## Pseudomonas putida orn, Oligoribonuclease

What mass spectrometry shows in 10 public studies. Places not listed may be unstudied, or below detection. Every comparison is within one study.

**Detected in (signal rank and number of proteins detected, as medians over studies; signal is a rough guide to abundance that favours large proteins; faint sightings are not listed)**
- cultured cells [rank 1000 of 2100 (10 studies, middle half 800 to 1200)]

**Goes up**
- Pseudomonas putida KT2440 CRISPRi strains engineered for isoprenol production; CRISPRi PP_0368+PP_0751+PP_0812 vs control strain: 2.2x (n=3)
- Pseudomonas putida KT2440 CRISPRi strains engineered for isoprenol production; CRISPRi PP_0368+PP_0751+PP_0813 vs control strain: 2x (n=3)
- Pseudomonas putida KT2440 CRISPRi strains engineered for isoprenol production; CRISPRi PP_0812+PP_0813+PP_4189 vs control strain: 2.1x (n=3)

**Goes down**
- Pseudomonas putida KT2440 CRISPRi strains engineered for isoprenol production; CRISPRi PP_0368+PP_0528+PP_0812 vs control strain: 2.5x (n=3)
- Pseudomonas putida KT2440 cells; 0.5 uM PQQ vs DMSO, start-phase culture: 1.7x (n=4)
- Pseudomonas putida KT2440 cells; 50 uM PQQ vs DMSO, start-phase culture: 1.8x (n=4)